NAD(P)-binding domain-containing protein (At5g10730) in Arabidopsis thaliana [AT5G10730]

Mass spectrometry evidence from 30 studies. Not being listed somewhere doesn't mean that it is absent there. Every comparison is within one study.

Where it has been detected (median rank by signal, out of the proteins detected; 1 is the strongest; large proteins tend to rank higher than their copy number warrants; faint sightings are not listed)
- seed | rank 300 of 1000 (1 study)
- dry seed | rank 560 of 2800 (1 study)
- root | rank 1000 of 6600 (5 studies, 870 to 1500)
- shoot | rank 980 of 6100 (2 studies, 950 to 1000)
- cell suspension culture | rank 1300 of 4800 (1 study)
- leaf | rank 1500 of 3700 (3 studies, 1300 to 1800)
- seedling | rank 1700 of 4300 (7 studies, 1400 to 3600)
- whole plant | rank 1900 of 4800 (2 studies, 1200 to 2700)
- cultured cells | rank 1700 of 3500 (3 studies, 1200 to 2400)
- rosette | rank 2100 of 4600 (2 studies, 1900 to 2300)
- leaf epidermis | rank 2300 of 3700 (1 study)

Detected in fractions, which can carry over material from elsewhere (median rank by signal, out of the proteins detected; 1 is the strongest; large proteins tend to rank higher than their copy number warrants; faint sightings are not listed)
- pollen, mitochondria | rank 98 of 880 (1 study)
- cultured cells, clathrin-coated vesicles | rank 550 of 3400 (1 study)

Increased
- pNHP2 line vs wild type [leaves of 28-day-old Arabidopsis thaliana plants]: 1.9-fold (n=3)
- 150 mM NaCl for 2 days vs untreated, in Col-0 [seedlings of Arabidopsis thaliana Col-0]: 3.3-fold (n=3)
- nitrogen starvation vs control with nitrogen, in atg5 knockout [Arabidopsis thaliana plants]: 1.5-fold (n=4)
- nitrogen starvation vs control with nitrogen, in atg7 knockout [Arabidopsis thaliana plants]: 2.9-fold (n=4)

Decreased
- YFP-AFP2 overexpression vs dwa1 dwa2 double mutant, both in dwa1 dwa2 background [dry seeds of Arabidopsis thaliana]: 2-fold (n=3)

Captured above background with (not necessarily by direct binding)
- IMTACT affinity-purified vs crude mitochondrial fraction, flower buds [mitochondria from flower buds of Arabidopsis thaliana expressing the IMTACT construct]: 3.3-fold (n=4)
- MTF BirA mitochondrial pull-down vs wild-type control pull-down [streptavidin pull-downs of mitochondria from Arabidopsis thaliana root cell cultures]: 2-fold (n=3)
- mRACE pull-down of MTF-labelled mitochondria vs wild-type negative control, seedlings [mRACE affinity purifications from seedlings of Arabidopsis thaliana]: 2.2-fold (n=4)